**Developmentally-regulated GTP-binding protein 2 (DRG2), Homo sapiens (entries 1 to 222 of 667)**

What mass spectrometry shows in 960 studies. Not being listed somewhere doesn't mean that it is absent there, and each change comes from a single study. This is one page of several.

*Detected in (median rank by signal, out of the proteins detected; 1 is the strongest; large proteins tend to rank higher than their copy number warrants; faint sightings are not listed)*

iPSC-derived midbrain progenitor cells [rank 630 of 6700 (1 study)]
HEK293 Flp-In cells [rank 840 of 8400 (1 study)]
NCI-H660 cells [rank 1000 of 9500 (1 study)]
MDA-MB-231-LM2 cells [rank 820 of 5600 (1 study)]
head and neck squamous cell carcinoma tumor [rank 1100 of 9200 (1 study)]
anterior lens capsule [rank 940 of 5500 (1 study)]
IMR-90 cells [rank 1100 of 7500 (1 study)]
stratum corneum [rank 780 of 3500 (1 study)]
sputum [rank 670 of 2600 (1 study)]
HMy2.C1R cells [rank 1200 of 7700 (1 study)]
KM12 cells [rank 1000 of 5500 (2 studies, 720 to 1300)]
LM2 cells [rank 1200 of 7400 (1 study)]
Flp-In 293 cells [rank 1300 of 7700 (1 study)]
iPSC-derived midbrain dopaminergic neurons [rank 1300 of 6800 (2 studies, 1200 to 1400)]
ES-2 cells [rank 1100 of 4800 (1 study)]
SK-BR-3 cells [rank 1200 of 5600 (1 study)]
mesangial cells [rank 1400 of 6800 (1 study)]
MFM223 and MDA-MB-231 cells [rank 1400 of 6900 (1 study)]
dermal microvascular endothelial cells [rank 1400 of 6700 (2 studies, 1300 to 1400)]
H1792 cells [rank 900 of 2900 (1 study)]
OCI-Ly1 cells [rank 1500 of 7900 (1 study)]
293T cells (Homo sapiens with Severe acute respiratory syndrome coronavirus 2) [rank 1500 of 7600 (1 study)]
fibroblasts (Homo sapiens with Murine respirovirus) [rank 1500 of 7300 (1 study)]
SW480 and SW620 cells [rank 1100 of 3700 (1 study)]
NALM-6 cells [rank 1600 of 8100 (1 study)]
TIG-3 cells [rank 1400 of 6700 (1 study)]
trophectoderm-like cells [rank 1700 of 8600 (1 study)]
organotypic epidermis [rank 1500 of 6700 (1 study)]
HCT-15 cells [rank 1300 of 5400 (1 study)]
KM12L4a cells [rank 1300 of 5600 (1 study)]
HFFF-TERT fibroblasts (Homo sapiens with human cytomegalovirus) [rank 1400 of 5800 (1 study)]
cultured cancer cells [rank 1600 of 8300 (1 study)]
lymphoma cell lines [rank 1700 of 9100 (1 study)]
QBI-293 cells [rank 1500 of 7000 (1 study)]
BJ fibroblasts [rank 920 of 2500 (1 study)]
cervical squamous cell carcinoma cells [rank 1500 of 6300 (1 study)]
Panc-1 cells [rank 1500 of 6200 (6 studies, 1200 to 2000)]
H1299 cells [rank 1600 of 7300 (3 studies, 880 to 1800)]
MAST109 cells [rank 1700 of 8700 (1 study)]
synovial membrane [rank 1600 of 7000 (1 study)]
limbal epithelial stem cells [rank 1200 of 4100 (1 study)]
T-ALL cells [rank 1600 of 7500 (1 study)]
HFFF2 cells (Homo sapiens with Human betaherpesvirus 5) [rank 1600 of 6800 (1 study)]
T2 cells [rank 1300 of 4700 (1 study)]
fibroblasts (Homo sapiens with human cytomegalovirus) [rank 1600 of 6600 (1 study)]
embryonic stem cells [rank 1600 of 7200 (5 studies, 1400 to 3100)]
SW620 cells [rank 1600 of 6500 (5 studies, 1400 to 1900)]
Mast97 cells [rank 1800 of 8700 (1 study)]
BT-474 cells [rank 1500 of 5800 (4 studies, 1100 to 2100)]
OECM-1 cells [rank 1600 of 6700 (1 study)]
A549 cells (Homo sapiens with Simian adenovirus Y25 with Severe acute respiratory syndrome coronavirus 2) [rank 1600 of 6400 (1 study)]
U-87 MG cells [rank 1400 of 5200 (4 studies, 300 to 2000)]
SW1463 cells [rank 1800 of 8600 (1 study)]
GAMG cells [rank 1600 of 7000 (2 studies, 1400 to 1800)]
SK-MEL-28 cells [rank 2000 of 11000 (1 study)]
iPSC-derived astrocytes [rank 1600 of 6900 (3 studies, 1500 to 3300)]
cancer-associated fibroblasts [rank 1600 of 6700 (2 studies, 970 to 2200)]
T24 cells [rank 1700 of 7700 (2 studies, 1500 to 2000)]
kidney tubular epithelial cells [rank 1900 of 9200 (1 study)]
iPSC-derived microglia [rank 1600 of 6500 (3 studies, 200 to 1900)]
pluripotent stem cells [rank 1500 of 5600 (1 study)]
NCI-H1568 cells [rank 1700 of 7200 (1 study)]
T-REx-293 cells [rank 1700 of 7100 (2 studies, 1400 to 1900)]
skin organoid epidermis [rank 1700 of 7100 (1 study)]
neural progenitor cells [rank 1700 of 7300 (3 studies, 1500 to 2300)]
HFFF-TERT fibroblasts (Homo sapiens with Human betaherpesvirus 5) [rank 1700 of 7000 (2 studies)]
PSN1 cells [rank 1900 of 8900 (1 study)]
AsPC-1 cells [rank 1700 of 6700 (1 study)]
HFFF2 cells [rank 1700 of 6700 (1 study)]
CD4+CCR6+ T cells [rank 1500 of 5000 (1 study)]
Jurkat cells [rank 1700 of 6500 (15 studies, middle half 1600 to 2100)]
bone marrow mesenchymal stem cells [rank 1500 of 5500 (2 studies, 1200 to 1800)]
pericytes [rank 1700 of 6500 (1 study)]
fibroblasts [rank 1700 of 6800 (5 studies, 1500 to 2800)]
LNCaP cells [rank 1700 of 6300 (5 studies, 930 to 1900)]
microglia [rank 1800 of 7200 (1 study)]
LS180 cells [rank 2200 of 11000 (1 study)]
Burkitt lymphoma tumor [rank 1500 of 4900 (1 study)]
Ewing sarcoma xenograft tumors (Homo sapiens with Mus musculus) [rank 1600 of 5600 (1 study)]
glioblastoma cells [rank 1800 of 7200 (3 studies, 1500 to 2000)]
low-grade serous ovarian cancer cells [rank 1200 of 3400 (1 study)]
MRC-5 cells (Homo sapiens with Simian adenovirus Y25 with Severe acute respiratory syndrome coronavirus 2) [rank 1600 of 5900 (1 study)]
valve interstitial cells [rank 1800 of 7600 (1 study)]
MRC-5 cells [rank 1500 of 4700 (2 studies, 1300 to 1600)]
THP-1 macrophages (Homo sapiens with Vaccinia virus) [rank 1800 of 7200 (1 study)]
SW480 cells [rank 1800 of 6900 (7 studies, 1700 to 3600)]
GP2d cells [rank 1700 of 6200 (1 study)]
renal proximal tubular epithelial cells (Homo sapiens with BK polyomavirus) [rank 1900 of 7500 (1 study)]
stem cell-derived cerebral organoids [rank 1600 of 5600 (1 study)]
MOLT-4 cells [rank 1600 of 5600 (2 studies, 1300 to 1900)]
cholangiocytes [rank 1900 of 7500 (1 study)]
NCH82 cells [rank 1100 of 2600 (1 study)]
MDA-MB-468 cells [rank 1700 of 6200 (4 studies, 750 to 1900)]
BT-549 cells [rank 1700 of 5900 (4 studies, 910 to 2300)]
MCF7-TR cells [rank 1200 of 3100 (1 study)]
articular chondrocytes [rank 1800 of 7200 (1 study)]
SNU-423 cells [rank 1800 of 6600 (1 study)]
synovial fibroblasts [rank 1700 of 6000 (1 study)]
EA.hy926 cells [rank 1900 of 7900 (2 studies, 1900 to 2000)]
KM12SM cells [rank 1800 of 6700 (1 study)]
WM239A cells [rank 1900 of 7200 (1 study)]
Purkinje cells [rank 1300 of 3400 (1 study)]
SCC61 cells [rank 1300 of 3300 (1 study)]
renal proximal tubular epithelial cells [rank 1900 of 7500 (1 study)]
KMS-34 cells [rank 1500 of 4700 (1 study)]
LNCaP AI cells [rank 1800 of 6700 (1 study)]
cerebral organoids [rank 1800 of 6800 (5 studies, 1300 to 2600)]
BJ-5ta cells [rank 1800 of 6400 (1 study)]
HAP1 cells [rank 1900 of 7100 (10 studies, middle half 1500 to 2400)]
MIA PaCa-2 cells [rank 1800 of 6100 (8 studies, middle half 1700 to 2000)]
Ramos cells [rank 1500 of 4500 (5 studies, 1200 to 1900)]
C3A cells [rank 1300 of 3400 (1 study)]
coronary artery smooth muscle cells [rank 1400 of 3700 (2 studies, 600 to 2200)]
cancer cell lines [rank 1900 of 6900 (2 studies, 1100 to 2700)]
KCNR cells [rank 2100 of 8700 (1 study)]
MCF10A cells [rank 1900 of 6800 (6 studies, 820 to 2900)]
SNU-C5 cells (Homo sapiens with Escherichia coli) [rank 2200 of 9100 (1 study)]
HEK293T cells [rank 1700 of 5600 (40 studies, middle half 1300 to 2100)]
patient-derived tumoroids [rank 1900 of 6600 (1 study)]
MCF7 and T47D cells [rank 2000 of 7400 (1 study)]
sperm [rank 1500 of 4500 (6 studies, 1100 to 2700)]
1321N1 cells [rank 2400 of 11000 (1 study)]
HFFF-TERT fibroblasts [rank 1900 of 6900 (2 studies, 1800 to 2100)]
osteoblasts [rank 2000 of 7100 (1 study)]
HEK293 cells [rank 1800 of 5900 (48 studies, middle half 1400 to 2000)]
KM12C cells [rank 1900 of 6800 (1 study)]
hepatic progenitor cells [rank 1400 of 3400 (1 study)]
THP-1 cells (Homo sapiens with Semliki Forest virus) [rank 1600 of 4900 (1 study)]
HFFF-TERT fibroblasts (Homo sapiens with Vaccinia virus) [rank 2000 of 6900 (2 studies, 1900 to 2000)]
placenta barrier model [rank 2000 of 7000 (1 study)]
UM-UC-3 cells [rank 1500 of 4100 (2 studies, 1000 to 2000)]
SEM cells [rank 2100 of 8100 (1 study)]
WI-38 cells [rank 1200 of 2500 (1 study)]
OVSAHO cells [rank 1700 of 5000 (1 study)]
A549-hACE2 cells (Homo sapiens with Severe acute respiratory syndrome coronavirus 2) [rank 1900 of 6700 (1 study)]
Caco-2 cells [rank 1700 of 5200 (5 studies, 760 to 2400)]
lymphoblastoid cells [rank 1400 of 3600 (2 studies, 1200 to 1600)]
HUVEC [rank 1900 of 6500 (5 studies, 1300 to 2900)]
tumor pericytes [rank 1800 of 5600 (1 study)]
A549-hACE2 cells [rank 2000 of 6700 (1 study)]
SGBS preadipocytes [rank 1200 of 2600 (1 study)]
COR-L24 cells [rank 2200 of 8500 (1 study)]
hTERT RPE-1 cells [rank 2000 of 7100 (3 studies, 1600 to 2400)]
BLM cells [rank 2100 of 7700 (1 study)]
A2780 cells [rank 2100 of 7300 (3 studies, 1600 to 2700)]
HaCaT cells [rank 2200 of 8400 (3 studies, 1800 to 2500)]
iPSC-derived endothelial cells [rank 2000 of 6700 (1 study)]
A549 cells [rank 2000 of 6500 (24 studies, middle half 1800 to 2200)]
SNU-C5 cells [rank 2200 of 8000 (1 study)]
A375R cells [rank 1800 of 5600 (1 study)]
NB1 cells [rank 2300 of 8300 (2 studies, 1800 to 2700)]
lentoid bodies [rank 2300 of 8700 (1 study)]
U1 cells (Homo sapiens with Human immunodeficiency virus 1) [rank 2000 of 6400 (1 study)]
colon cancer cells [rank 1900 of 6100 (1 study)]
1BR3-hTERT cells [rank 2100 of 7400 (1 study)]
A549 cells (Homo sapiens with Influenza A virus) [rank 2100 of 7100 (4 studies, 1600 to 3100)]
NCI-H1975 cells [rank 2200 of 7900 (1 study)]
exocrine pancreas [rank 1900 of 5800 (2 studies, 1500 to 2300)]
Huh7 cells (Homo sapiens with SARS coronavirus) [rank 2000 of 6500 (1 study)]
adipocytes [rank 1500 of 3700 (2 studies, 1300 to 1800)]
BxPC-3 cells [rank 1500 of 3400 (2 studies)]
urothelial cells (Homo sapiens with BK polyomavirus) [rank 2200 of 7500 (1 study)]
293T cells [rank 1800 of 5400 (2 studies, 1500 to 2200)]
H441 cells [rank 2200 of 7700 (2 studies, 1200 to 3300)]
umbilical vein endothelial cells [rank 1900 of 5900 (3 studies, 1800 to 2200)]
dermal fibroblasts [rank 1900 of 5700 (8 studies, middle half 1500 to 2900)]
A673 cells [rank 1900 of 5900 (2 studies, 1300 to 2600)]
LS174T cells [rank 2000 of 6000 (1 study)]
HLE-B3 cells [rank 1700 of 4600 (1 study)]
myoblasts (Homo sapiens with Zika virus) [rank 1500 of 3300 (1 study)]
Huh7 cells (Homo sapiens with MERS coronavirus) [rank 2100 of 6900 (1 study)]
bladder cancer cell lines [rank 1800 of 4900 (1 study)]
brain microvascular endothelial cells [rank 1800 of 5100 (4 studies, 1400 to 2300)]
Caco-2 cells (Homo sapiens with Severe acute respiratory syndrome coronavirus 2) [rank 1800 of 5100 (4 studies, 1800 to 2900)]
TT cells [rank 2300 of 8100 (1 study)]
RC-K8 cells [rank 2300 of 7800 (1 study)]
liver sinusoidal endothelial cells [rank 2100 of 6800 (1 study)]
T cells [rank 1700 of 4400 (5 studies, 1300 to 2700)]
skin [rank 1800 of 4700 (5 studies, 1500 to 2200)]
iPSC-derived cardiomyocyte differentiation culture [rank 1700 of 4400 (1 study)]
CD8+ CAR-T cells [rank 2100 of 6400 (1 study)]
Ishikawa cells [rank 1900 of 5400 (2 studies, 1800 to 2000)]
urothelial cells [rank 2200 of 7500 (1 study)]
trophectoderm stem cells [rank 1400 of 3000 (1 study)]
MDA-MB-231 cells [rank 1800 of 4900 (29 studies, middle half 1400 to 2100)]
T47D cells [rank 1800 of 4800 (7 studies, 1000 to 2600)]
AC16 cells [rank 2100 of 6500 (2 studies, 2000 to 2200)]
Huh1 cells [rank 2000 of 5900 (2 studies, 1600 to 2400)]
SK-HEP-1 cells [rank 1600 of 3600 (1 study)]
KURAMOCHI cells [rank 1900 of 5100 (1 study)]
NCI-H929 cells [rank 2400 of 8500 (1 study)]
lung microvascular endothelial cells [rank 1800 of 4600 (1 study)]
U2OS cells [rank 2100 of 6400 (15 studies, middle half 1900 to 2400)]
blood platelets [rank 1600 of 3700 (2 studies, 1400 to 1800)]
iPSC-derived astrocytes (Homo sapiens with JC polyomavirus) [rank 2300 of 7600 (1 study)]
pericytes (Homo sapiens with Human immunodeficiency virus 1 with Severe acute respiratory syndrome coronavirus 2) [rank 2100 of 6500 (1 study)]
JHOC-5 cells [rank 2200 of 6900 (2 studies, 1400 to 2900)]
Calu-3 cells (Homo sapiens with Severe acute respiratory syndrome coronavirus 2) [rank 2300 of 7400 (4 studies, 1400 to 2500)]
HCCLM3 cells [rank 2000 of 5800 (1 study)]
H4 neuroglioma cells [rank 1600 of 3500 (1 study)]
K562 cells [rank 2100 of 6200 (20 studies, middle half 1700 to 2500)]
RD cells (Homo sapiens with Enterovirus A71) [rank 1400 of 2600 (1 study)]
stem cell-derived islets [rank 1800 of 4700 (1 study)]
mobilized peripheral blood CD34+ cells [rank 2400 of 8300 (1 study)]
VL-17A cells [rank 2100 of 6100 (1 study)]
pericytes (Homo sapiens with Severe acute respiratory syndrome coronavirus 2) [rank 2100 of 6500 (1 study)]
RPMI-8226 cells [rank 2100 of 6200 (2 studies, 2000 to 2200)]
OE19 cells [rank 1500 of 3200 (1 study)]
LM3 cells [rank 1900 of 5300 (1 study)]
Huh7 cells [rank 2300 of 7500 (8 studies, middle half 1900 to 3400)]
mammary epithelial and breast cancer cell lines [rank 1800 of 4300 (1 study)]
differentiated neural progenitor cells [rank 2100 of 5900 (1 study)]
MEG-01 cells [rank 2300 of 7300 (2 studies, 2100 to 2500)]
HL-60 cells [rank 2000 of 5500 (4 studies, 1100 to 2700)]
HFF-1 cells [rank 2000 of 5400 (3 studies, 1900 to 2400)]
myocardium [rank 2100 of 6000 (1 study)]
IGROV1 cells [rank 1900 of 5200 (1 study)]
telencephalic organoids [rank 2100 of 5900 (1 study)]
MM.1S cells [rank 2000 of 5600 (8 studies, middle half 1800 to 2300)]
mesenchymal stem cells [rank 2100 of 6300 (3 studies, 1800 to 2900)]
MCF-7 cells [rank 2100 of 6100 (22 studies, middle half 1600 to 2300)]
primary hepatocytes [rank 2000 of 5400 (2 studies, 1800 to 2200)]